== Mus musculus Capza3 (F-actin-capping protein subunit alpha-3) ==

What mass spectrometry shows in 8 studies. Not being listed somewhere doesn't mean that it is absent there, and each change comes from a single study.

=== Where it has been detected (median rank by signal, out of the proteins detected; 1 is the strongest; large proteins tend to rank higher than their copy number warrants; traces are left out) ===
* sperm	#1400 of 4600 (2 studies, 350 to 2400)
* testis	#1800 of 5200 (5 studies, 390 to 3100)

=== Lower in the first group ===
* Tmem232 knockout vs wild type [sperm from the cauda epididymis of 8-week-old male mice]: 2.5-fold (n=3)
* Mov10l1 conditional knockout vs littermate control [testes of adult mice]: 7.2-fold (n=5)